## Alkyl hydroperoxide reductase C (MSMEG_4891), Mycolicibacterium smegmatis

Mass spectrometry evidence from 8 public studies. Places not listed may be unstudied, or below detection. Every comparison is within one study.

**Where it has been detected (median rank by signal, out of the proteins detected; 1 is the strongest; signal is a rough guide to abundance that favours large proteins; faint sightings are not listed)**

  cultured cells | no. 110 of 2800 (7 studies, 1 to 560)

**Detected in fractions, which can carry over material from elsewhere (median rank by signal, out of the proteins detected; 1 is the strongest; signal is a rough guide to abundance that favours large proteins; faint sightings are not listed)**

  cultured cells, ribosomes | no. 14 of 3100 (1 study)
  cultured cells, soluble fraction | no. 41 of 1600 (1 study)

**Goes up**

  Mycolicibacterium smegmatis mc2155 wild-type cultures; zinc-limited vs zinc-replete medium: 3.4-fold (n=3)